**Cricetulus griseus Ewsr1 RNA-binding protein EWS**

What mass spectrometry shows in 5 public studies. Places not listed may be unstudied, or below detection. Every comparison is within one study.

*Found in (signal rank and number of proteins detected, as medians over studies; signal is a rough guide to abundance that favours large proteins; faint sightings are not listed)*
- CHO-K1GS cells; rank 340 of 4700 (1 study)
- CHO-K1 cells; rank 990 of 4400 (3 studies, 270 to 1300)

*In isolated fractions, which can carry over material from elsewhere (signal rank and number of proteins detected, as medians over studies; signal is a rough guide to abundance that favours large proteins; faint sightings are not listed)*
- CHO cells, culture medium; rank 410 of 1400 (1 study)

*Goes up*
- CHO DP-12 cells in fed-batch suspension culture, day 6 | concentrated feed (hyperosmolality) vs control medium addition, day 6 | 2.6x (n=4)
- CHO DP-12 cells in fed-batch suspension culture, day 8 | concentrated feed (hyperosmolality) vs control medium addition, day 8 | 2.4x (n=4)